## Lipoxygenase (lox1), Zea mays

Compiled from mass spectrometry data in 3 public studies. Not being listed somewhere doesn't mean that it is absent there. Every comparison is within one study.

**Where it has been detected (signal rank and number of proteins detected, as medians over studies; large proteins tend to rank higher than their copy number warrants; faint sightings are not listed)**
• root (Zea mays with Herbaspirillum seropedicae)  #120 of 1000 (1 study)
• callus  #180 of 1400 (1 study)

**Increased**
• callus induced from immature embryo (one month) vs immature embryo — callus induced in culture from immature zygotic embryos of maize Tuxpeño VS-535 vs immature zygotic embryos of maize Tuxpeño VS-535 — quantified only in Callus from immature (n=3)

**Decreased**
• low nitrogen (10% N) vs high nitrogen (100% N) — roots of popcorn inbred line P2 (high nitrogen use efficiency) at V6 stage — 7.3x (n=3)
• low nitrogen (10% N) vs high nitrogen (100% N) — roots of popcorn inbred line L80 (low nitrogen use efficiency) at V6 stage — 3.1x (n=3)